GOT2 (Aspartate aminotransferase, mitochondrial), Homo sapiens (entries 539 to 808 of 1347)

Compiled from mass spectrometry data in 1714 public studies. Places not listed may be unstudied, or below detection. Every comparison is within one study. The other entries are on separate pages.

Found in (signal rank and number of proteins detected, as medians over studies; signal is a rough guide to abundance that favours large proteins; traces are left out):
- articular chondrocytes  rank 450 of 7200 (1 study)
- ovarian clear cell carcinoma cells  rank 410 of 6100 (1 study)
- epithelium overlying fibroblastic foci  rank 270 of 2500 (1 study)
- A673 cells  rank 410 of 5900 (2 studies, 360 to 460)
- skin dermal-epidermal junction  rank 160 of 920 (1 study)
- pluripotent stem cell-derived neurons  rank 340 of 4100 (1 study)
- PL-21 cells  rank 400 of 5700 (1 study)
- A549-ACE2 cells  rank 400 of 5700 (3 studies, 140 to 410)
- Huh7 xenograft tumor (Homo sapiens with Mus musculus)  rank 360 of 4400 (1 study)
- leukemic stem/progenitor cells  rank 480 of 7800 (1 study)
- astrocytes  rank 350 of 4000 (3 studies, 160 to 410)
- SNU-C5 cells (Homo sapiens with Escherichia coli)  rank 520 of 9100 (1 study)
- SCaBER cells  rank 400 of 5400 (1 study)
- tumor  rank 430 of 6200 (1 study)
- high-grade glioma  rank 320 of 3500 (2 studies, 300 to 340)
- colorectal cancer organoids  rank 380 of 4600 (4 studies, 97 to 550)
- MD55A3 cells  rank 490 of 7700 (1 study)
- low-grade serous ovarian cancer cells  rank 320 of 3400 (1 study)
- HEL cells  rank 410 of 5500 (1 study)
- nasal mucosa  rank 270 of 2400 (2 studies, 270 to 280)
- umbilical cord blood  rank 260 of 2200 (1 study)
- podocytes  rank 290 of 2700 (2 studies, 280 to 300)
- OVCAR-3 cells  rank 480 of 7300 (3 studies, 280 to 640)
- VL-17A cells  rank 440 of 6100 (1 study)
- AC16 cells (Homo sapiens with Severe acute respiratory syndrome coronavirus 2)  rank 380 of 4400 (1 study)
- SNU-C5 cells  rank 510 of 8000 (1 study)
- hTERT RPE-1 cells  rank 480 of 7100 (3 studies, 270 to 1600)
- Tig120 fibroblasts  rank 340 of 3500 (1 study)
- RC-K8 cells  rank 510 of 7800 (1 study)
- pancreatic tumor  rank 410 of 5100 (4 studies, 300 to 680)
- ARPE-19 cells  rank 470 of 6600 (2 studies, 350 to 590)
- urothelial cells  rank 500 of 7500 (1 study)
- teratoma  rank 340 of 3400 (1 study)
- fibroblasts  rank 440 of 5700 (6 studies, 140 to 1100)
- activated CD4+ T cells  rank 340 of 3400 (1 study)
- VCaP cells  rank 460 of 6300 (2 studies, 200 to 730)
- HPAC cells  rank 290 of 2400 (3 studies, 260 to 290)
- articular cartilage  rank 370 of 3800 (2 studies, 200 to 530)
- nasal epithelium ALI culture (Homo sapiens with Severe acute respiratory syndrome coronavirus 2)  rank 390 of 4300 (1 study)
- HMEC-1 cells  rank 340 of 3300 (1 study)
- meninges  rank 310 of 2800 (2 studies, 170 to 450)
- A375R cells  rank 440 of 5600 (1 study)
- lung microvascular endothelial cells  rank 400 of 4600 (1 study)
- RPE1 cells  rank 330 of 3000 (5 studies, 120 to 840)
- RD cells  rank 520 of 7700 (2 studies, 320 to 730)
- NCH82 cells  rank 300 of 2600 (1 study)
- urothelial tumoroids  rank 370 of 3800 (1 study)
- colon submucosa/wall  rank 330 of 3000 (1 study)
- kidney organoids  rank 370 of 3800 (2 studies)
- endothelial cells  rank 310 of 2700 (2 studies, 270 to 340)
- IGROV1 cells  rank 430 of 5200 (1 study)
- conventional CD4+ T cells  rank 330 of 3000 (1 study)
- urothelial cells (Homo sapiens with BK polyomavirus)  rank 520 of 7500 (1 study)
- nasal epithelium ALI culture  rank 400 of 4300 (1 study)
- HFFF-TERT fibroblasts (Homo sapiens with Vaccinia virus)  rank 510 of 6900 (2 studies, 260 to 760)
- ChiPS4 cells  rank 380 of 3900 (1 study)
- breast tumor  rank 350 of 3200 (9 studies, middle half 300 to 540)
- KURAMOCHI cells  rank 440 of 5100 (1 study)
- ACH-3P cells  rank 320 of 2600 (1 study)
- KBM-7 cells  rank 540 of 7500 (1 study)
- OCI-AML2 cells  rank 450 of 5200 (2 studies, 370 to 530)
- TEX cells  rank 520 of 6800 (1 study)
- MSTO-211H spheroids  rank 120 of 360 (1 study)
- HFFF-TERT fibroblasts  rank 520 of 6900 (2 studies, 260 to 790)
- T cells  rank 390 of 3700 (7 studies, 140 to 840)
- MUTZ-3 cells  rank 410 of 4200 (1 study)
- metastatic tumor  rank 290 of 2100 (1 study)
- intestinal organoid monolayers (Homo sapiens with microbial community)  rank 500 of 6300 (1 study)
- iPSC-derived skeletal muscle cells  rank 220 of 1200 (1 study)
- UT-7 cells  rank 490 of 5900 (1 study)
- THP-1 cells (Homo sapiens with Semliki Forest virus)  rank 450 of 4900 (1 study)
- ME-1 cells  rank 480 of 5800 (1 study)
- skin-derived mast cells  rank 410 of 4100 (1 study)
- BJ fibroblasts  rank 320 of 2500 (1 study)
- CHME3 cells  rank 400 of 3800 (1 study)
- breast lobules  rank 200 of 900 (1 study)
- AMO-1 cells  rank 410 of 3900 (2 studies, 330 to 490)
- HFF-1 cells (Homo sapiens with Monkeypox virus)  rank 360 of 3000 (1 study)
- esophageal epithelium  rank 330 of 2500 (1 study)
- neural stem cell spheroids  rank 340 of 2600 (1 study)
- CD34+ bone marrow cells  rank 420 of 4100 (1 study)
- air-liquid interface bronchial epithelial cultures (Homo sapiens with Rhinovirus C)  rank 290 of 1900 (1 study)
- skeletal muscle organoids  rank 200 of 920 (1 study)
- glomeruli  rank 260 of 1600 (3 studies, 250 to 680)
- 786-O cells  rank 220 of 1100 (4 studies, 15 to 530)
- gastric tumor tissue immune cells  rank 270 of 1600 (1 study)
- trophoblast stem cells  rank 480 of 5200 (2 studies, 200 to 760)
- brain capillary  rank 130 of 390 (1 study)
- dermis  rank 330 of 2500 (2 studies, 110 to 560)
- Patu-T cells  rank 350 of 2800 (1 study)
- PL45 cells  rank 330 of 2500 (1 study)
- WM-266-4 cells  rank 330 of 2500 (1 study)
- EOL-1 cells  rank 510 of 5900 (1 study)
- pelvis bone marrow  rank 500 of 5500 (1 study)
- SIG-M5 cells  rank 520 of 5800 (1 study)
- SNU-387 cells  rank 540 of 6300 (2 studies, 490 to 580)
- bone marrow mesenchymal stromal cells  rank 470 of 4800 (2 studies, 390 to 560)
- NCI-H1650 cells  rank 390 of 3300 (1 study)
- BT40 cells  rank 460 of 4600 (1 study)
- pelvis  rank 510 of 5400 (1 study)
- LN-18 cells  rank 330 of 2300 (1 study)
- HCC38 cells  rank 220 of 960 (1 study)
- NIH:OVCAR-3 cells  rank 490 of 4900 (1 study)
- skull bone marrow  rank 460 of 4300 (1 study)
- CFPAC-1 cells  rank 330 of 2200 (2 studies, 320 to 330)
- bone marrow  rank 430 of 3800 (2 studies, 410 to 450)
- KGN cells  rank 450 of 4100 (3 studies, 420 to 510)
- HCC827 cells  rank 470 of 4500 (2 studies, 350 to 590)
- appendix  rank 320 of 2000 (1 study)
- cortical organoids  rank 490 of 4800 (5 studies, 89 to 980)
- HGEK-16 gingival keratinocytes (Homo sapiens with Aggregatibacter actinomycetemcomitans)  rank 410 of 3300 (1 study)
- neuroblastoma cells  rank 280 of 1600 (3 studies, 270 to 720)
- bone marrow leukemic blasts  rank 330 of 2200 (1 study)
- trophectoderm stem cells  rank 390 of 3000 (1 study)
- peripheral blood mononuclear cells  rank 550 of 5900 (5 studies, 100 to 830)
- sperm  rank 360 of 2600 (9 studies, middle half 320 to 530)
- skin fibroblasts  rank 460 of 4100 (9 studies, middle half 380 to 640)
- vertebra  rank 540 of 5700 (1 study)
- iPSC-derived midbrain progenitor cells  rank 590 of 6700 (1 study)
- embryoid bodies  rank 610 of 7200 (1 study)
- luminal progenitor cells  rank 560 of 5800 (1 study)
- skull  rank 480 of 4200 (2 studies, 370 to 580)
- macrophages  rank 440 of 3600 (2 studies, 170 to 710)
- OV81.2 cells  rank 630 of 7200 (1 study)
- placenta barrier model  rank 620 of 7000 (1 study)
- bone marrow stromal stem cells  rank 450 of 3700 (1 study)
- lung alveoli  rank 310 of 1700 (1 study)
- epidermis  rank 320 of 1900 (5 studies, 68 to 400)
- intestinal epithelial cell monolayers  rank 560 of 5500 (1 study)
- anterior lens capsule  rank 560 of 5500 (1 study)
- myotubes  rank 380 of 2500 (3 studies, 230 to 870)
- intestine  rank 370 of 2400 (2 studies, 180 to 560)
- WI-38 cells  rank 380 of 2500 (1 study)
- cancer-associated fibroblasts  rank 630 of 6700 (2 studies, 380 to 870)
- SUIT-2.028 cells  rank 320 of 1700 (1 study)
- ileum  rank 460 of 3500 (1 study)
- intermediate monocytes  rank 500 of 4100 (1 study)
- OCI-AML5 cells  rank 600 of 5900 (1 study)
- pancreatic ductal adenocarcinoma cells  rank 300 of 1400 (1 study)
- dermal interstitial fluid  rank 280 of 1300 (1 study)
- dermal fibroblasts  rank 580 of 5300 (10 studies, middle half 360 to 780)
- lung tumor  rank 540 of 4700 (5 studies, 390 to 720)
- U937 cells  rank 580 of 5400 (6 studies, 220 to 870)
- alveoli  rank 300 of 1400 (1 study)
- MV4-11 cells  rank 640 of 6300 (6 studies, 470 to 890)
- thymus  rank 440 of 3100 (1 study)
- OCI-AML3 cells  rank 530 of 4300 (3 studies, 360 to 850)
- meibomian gland carcinoma cells  rank 500 of 3800 (1 study)
- Panc-1 cells  rank 590 of 5300 (7 studies, 250 to 3800)
- bile duct  rank 550 of 4600 (1 study)
- seminal vesicle  rank 350 of 1800 (1 study)
- MRC-5 cells  rank 490 of 3600 (2 studies, 360 to 620)
- HGEK-16 gingival keratinocytes (Homo sapiens with Aggregatibacter aphrophilus)  rank 470 of 3300 (1 study)
- frontal lobe  rank 440 of 3000 (1 study)
- 1BR3-hTERT cells  rank 700 of 7400 (1 study)
- A-498 cells  rank 600 of 5300 (2 studies, 350 to 860)
- thoracic aorta  rank 680 of 6800 (1 study)
- Hs 578T cells  rank 630 of 5800 (1 study)
- pancreatic stellate cells  rank 430 of 2600 (2 studies, 150 to 700)
- glomerulus  rank 360 of 1800 (5 studies, 120 to 500)
- monocytes (Homo sapiens with Zika virus)  rank 450 of 2800 (1 study)
- CD8+ T cells  rank 410 of 2400 (4 studies, 98 to 430)
- mitral valve  rank 460 of 3000 (1 study)
- MCF7 and T47D cells  rank 720 of 7400 (1 study)
- esophagus  rank 440 of 2800 (6 studies, 170 to 720)
- HFF cells infected with parasites (Toxoplasma gondii with Homo sapiens)  rank 540 of 4000 (1 study)
- HGEK-16 gingival keratinocytes  rank 470 of 3100 (1 study)
- mesenchymal stem cells  rank 610 of 5100 (4 studies, 200 to 1300)
- lung adenocarcinoma cells  rank 640 of 5600 (3 studies, 190 to 700)
- HGEK-16 gingival keratinocytes (Homo sapiens with Aggregatibacter aphrophilus with Aggregatibacter actinomycetemcomitans)  rank 500 of 3300 (1 study)
- BJ-5ta cells  rank 690 of 6400 (1 study)
- OMM2.5 cells  rank 500 of 3400 (1 study)
- cartilage chondrocytes  rank 480 of 3100 (1 study)
- RERF-LC-KJ cells  rank 490 of 3300 (1 study)
- SeAx cells  rank 510 of 3500 (1 study)
- myospheres  rank 430 of 2500 (1 study)
- tonsil  rank 520 of 3600 (2 studies, 340 to 700)
- acute myeloid leukemia cells  rank 570 of 4300 (1 study)
- MO3.13 cells  rank 380 of 1800 (4 studies, 220 to 520)
- renal proximal tubular epithelial cells  rank 760 of 7500 (1 study)
- THP-1 macrophages (Homo sapiens with Vaccinia virus)  rank 750 of 7200 (1 study)
- NCM460 cells  rank 330 of 1300 (1 study)
- intervertebral disc  rank 330 of 1400 (1 study)
- cerebellar cortex  rank 300 of 1100 (2 studies, 120 to 490)
- monocyte-derived mature dendritic cells (Homo sapiens with Human alphaherpesvirus 2)  rank 550 of 3900 (1 study)
- skeletal muscle myotubes  rank 520 of 3400 (2 studies, 460 to 580)
- MCF7-TR cells  rank 320 of 1300 (1 study)
- bone marrow stromal cells  rank 480 of 2800 (2 studies, 410 to 540)
- MM.1S cells  rank 680 of 5600 (8 studies, middle half 200 to 1700)
- COR-L24 cells  rank 840 of 8500 (1 study)
- BEAS-2B cells  rank 460 of 2500 (3 studies, 400 to 800)
- platelets  rank 510 of 3100 (7 studies, 240 to 950)
- naive B cells  rank 530 of 3300 (2 studies, 510 to 550)
- lymphoblastoid cells  rank 560 of 3600 (2 studies, 460 to 650)
- renal proximal tubular epithelial cells (Homo sapiens with BK polyomavirus)  rank 800 of 7500 (1 study)
- fibroblastic foci  rank 420 of 2000 (2 studies)
- skin  rank 400 of 1800 (15 studies, middle half 250 to 480)
- gastric tumor stroma  rank 370 of 1500 (1 study)
- vertebra bone marrow  rank 700 of 5400 (1 study)
- endometrium  rank 600 of 4000 (1 study)
- D283 Med cells  rank 920 of 9600 (1 study)
- Huh-7 Lunet cells  rank 490 of 2700 (1 study)
- LUHMES cells  rank 660 of 4700 (2 studies, 280 to 1000)
- neural retina  rank 280 of 810 (1 study)
- KM12 cells  rank 720 of 5500 (2 studies, 590 to 850)
- thyroid  rank 430 of 1900 (3 studies, 120 to 600)
- T2 cells  rank 670 of 4700 (1 study)
- cerebral arteries  rank 200 of 430 (1 study)
- monocyte-derived macrophages  rank 640 of 4300 (9 studies, middle half 480 to 740)
- induced hepatocytes  rank 760 of 5900 (1 study)
- HCA2 fibroblasts  rank 440 of 2000 (1 study)
- meningioma  rank 400 of 1600 (2 studies, 330 to 470)
- placenta  rank 400 of 1600 (3 studies, 220 to 410)
- cytotrophoblast progenitor cells  rank 540 of 2900 (1 study)
- bone marrow reticulocytes  rank 420 of 1700 (1 study)
- distal colon  rank 400 of 1600 (1 study)
- NCI-H929 cells  rank 930 of 8500 (1 study)
- upper respiratory tract swabs (Homo sapiens with Severe acute respiratory syndrome coronavirus 2)  rank 350 of 1200 (1 study)
- mature scar  rank 380 of 1400 (1 study)
- Caki-2 cells  rank 470 of 2100 (2 studies, 300 to 630)
- vertebral bone marrow  rank 280 of 760 (1 study)
- head and neck squamous cell carcinoma tumor  rank 990 of 9200 (1 study)
- HFFF-TERT fibroblasts (Homo sapiens with human cytomegalovirus)  rank 780 of 5800 (1 study)
- proximal colon  rank 410 of 1600 (1 study)
- B cells  rank 560 of 2900 (3 studies, 230 to 590)
- ileal surface epithelium  rank 340 of 1100 (1 study)
- cardiac fibroblasts  rank 600 of 3200 (2 studies, 460 to 740)
- MelJuSo cells  rank 760 of 5000 (2 studies, 170 to 1300)
- monocyte-derived mature dendritic cells  rank 660 of 3900 (1 study)
- HCT-15 cells  rank 830 of 5900 (2 studies, 270 to 1400)
- dental pulp  rank 320 of 870 (1 study)
- monocyte-derived mature dendritic cells (Homo sapiens with Human alphaherpesvirus 1)  rank 670 of 3900 (1 study)
- lung airway cells  rank 420 of 1500 (1 study)
- ABC-1 cells  rank 620 of 3300 (1 study)
- PANC-1 and stellate cell co-culture  rank 510 of 2200 (1 study)
- breast  rank 560 of 2600 (5 studies, 360 to 680)
- mature monocyte-derived dendritic cells (Homo sapiens with human herpesvirus 1)  rank 670 of 3800 (1 study)
- MDA-MB-436 cells  rank 440 of 1600 (1 study)
- RT-112 cells  rank 560 of 2600 (2 studies, 190 to 920)
- oral squamous cell carcinoma tissue  rank 450 of 1700 (1 study)
- terminal ileum  rank 430 of 1500 (1 study)
- THP-1 cells  rank 740 of 4400 (19 studies, middle half 570 to 840)
- OE33 cells  rank 760 of 4600 (2 studies, 120 to 1400)
- thrombus  rank 470 of 1800 (2 studies, 280 to 660)
- OSU-CLL cells  rank 330 of 840 (1 study)
- amnion  rank 520 of 2100 (1 study)
- endometrial stromal cells  rank 400 of 1300 (1 study)
- colon cancer cells  rank 890 of 6100 (1 study)
- mature monocyte-derived dendritic cells (Homo sapiens with human herpesvirus 2)  rank 710 of 3800 (1 study)
- RD cells (Homo sapiens with Enterovirus A71)  rank 590 of 2600 (1 study)
- lung  rank 670 of 3400 (9 studies, middle half 440 to 690)
- low-density neutrophils  rank 660 of 3200 (1 study)
- JeKo-1 cells  rank 860 of 5500 (1 study)
- nucleus pulposus  rank 340 of 830 (1 study)
- sonicate fluid  rank 610 of 2700 (1 study)
- monocyte-derived dendritic cells  rank 540 of 2100 (1 study)
- HEK293T cells (Homo sapiens with Human immunodeficiency virus 2)  rank 330 of 810 (1 study)
- adipose-derived stem cells  rank 650 of 3100 (1 study)
- pancreatic stroma  rank 530 of 2000 (1 study)
- iPSC-derived neural stem cells (Homo sapiens with Dengue virus)  rank 460 of 1500 (1 study)
- BeWo b30 cells  rank 760 of 4000 (1 study)
- SEM cells  rank 1100 of 8100 (1 study)
- stratum corneum  rank 730 of 3500 (1 study)
- Mono-Mac-6 cells  rank 960 of 6000 (1 study)
- epiretinal membrane  rank 420 of 1200 (1 study)
- naive pluripotent stem cells  rank 820 of 4300 (1 study)
- fibroblasts (Homo sapiens with Murine respirovirus)  rank 1100 of 7300 (1 study)
- tumor-associated macrophages  rank 870 of 4700 (2 studies, 640 to 1100)
- chorionic villi  rank 430 of 1100 (2 studies, 350 to 510)
- pancreatic tumor stroma  rank 560 of 1900 (1 study)